## BADH1, Betaine aldehyde dehydrogenase 1 in Oryza sativa [O24174]

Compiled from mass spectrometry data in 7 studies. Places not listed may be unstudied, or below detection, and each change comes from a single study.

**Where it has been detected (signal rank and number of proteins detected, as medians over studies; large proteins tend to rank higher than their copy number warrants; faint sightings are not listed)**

leaf	no. 1700 of 6200 (5 studies, 700 to 3600)
seed	no. 1700 of 6000 (1 study)
leaf (Oryza sativa with Magnaporthe oryzae)	no. 1100 of 2300 (1 study)
shoot (Oryza sativa with Rhizoctonia solani)	no. 2500 of 4300 (1 study)
shoot	no. 2700 of 4300 (1 study)
seedling	no. 2900 of 4200 (1 study)